Arabidopsis thaliana TGD3 – Protein TRIGALACTOSYLDIACYLGLYCEROL 3, chloroplastic

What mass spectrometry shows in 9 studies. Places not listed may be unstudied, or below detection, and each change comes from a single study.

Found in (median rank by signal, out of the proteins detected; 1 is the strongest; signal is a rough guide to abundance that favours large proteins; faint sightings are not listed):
- seedling; no. 2500 of 5600 (6 studies, 1200 to 4200)
- seed; no. 4400 of 7800 (1 study)
- whole plant; no. 5300 of 8500 (2 studies, 4500 to 6000)

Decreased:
- seedlings of Arabidopsis thaliana Col-0; gun1-101 clpc1 double mutant (20 days) vs wild type (11 days): 1.6-fold (n=3)
- Arabidopsis thaliana Col-0 plants; nitrogen starvation vs control with nitrogen: 2-fold (n=4)